SUCLA2 (Succinate--CoA ligase [ADP-forming] subunit beta, mitochondrial), Macaca fascicularis

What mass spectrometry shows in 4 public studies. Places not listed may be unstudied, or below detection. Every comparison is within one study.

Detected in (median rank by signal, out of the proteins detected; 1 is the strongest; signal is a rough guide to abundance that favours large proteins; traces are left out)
• cerebral cortex | no. 470 of 5300 (1 study)
• sperm | no. 260 of 1500 (1 study)
• spinal cord | no. 820 of 5200 (1 study)
• liver | no. 2100 of 4300 (1 study)

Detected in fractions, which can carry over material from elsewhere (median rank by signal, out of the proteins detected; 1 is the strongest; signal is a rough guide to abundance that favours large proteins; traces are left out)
• cerebral cortex, synaptosomes | no. 450 of 7900 (1 study)